== clcA (H(+)/Cl(-) exchange transporter ClcA), Escherichia coli ==

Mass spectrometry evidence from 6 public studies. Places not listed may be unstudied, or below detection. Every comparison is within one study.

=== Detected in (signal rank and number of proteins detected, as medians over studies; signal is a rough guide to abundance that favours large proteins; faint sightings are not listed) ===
• cultured cells (Escherichia coli with Escherichia virus T7)	rank 1600 of 2700 (1 study)
• biofilm	rank 1600 of 2400 (1 study)

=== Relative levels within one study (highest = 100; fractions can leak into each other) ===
• fractions of cultured cells: membrane vesicles, gradient fraction 4 100, membrane vesicles, gradient fraction 5 85, membrane vesicles, gradient fraction 3 85, membrane vesicles, gradient fraction 6 66, down to membrane vesicles 34

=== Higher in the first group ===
• Escherichia coli ATCC 25922 grown to early stationary phase in Mueller-Hinton broth | nitroxoline-resistant mutant M1 vs wild type | 1.8-fold (n=4)

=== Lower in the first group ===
• Escherichia coli K-12 cells | editing-deficient IleRS vs wild-type IleRS, both with clpB deletion and valine added | 1.8-fold (n=4)
• Escherichia coli K-12 cells | valine added vs no addition, editing-deficient IleRS | 1.6-fold (n=4)
• Escherichia coli K-12 cells | norvaline added vs no addition, editing-deficient IleRS | 1.7-fold (n=4)
• Escherichia coli ATCC 25922 grown to early stationary phase in Mueller-Hinton broth | nitroxoline-resistant mutant M7 vs wild type | 1.6-fold (n=4)

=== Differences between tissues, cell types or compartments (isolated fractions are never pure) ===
• Escherichia coli K-12 MG1655 cells grown in LB to early stationary phase | Tris/Triton X-100-soluble fraction vs Tris-soluble fraction | quantified only in Triton-soluble (n=3)
• Escherichia coli K-12 MG1655 cells grown in LB to early stationary phase | Tris/SDS-soluble fraction vs Tris-soluble fraction | quantified only in SDS-soluble (n=3)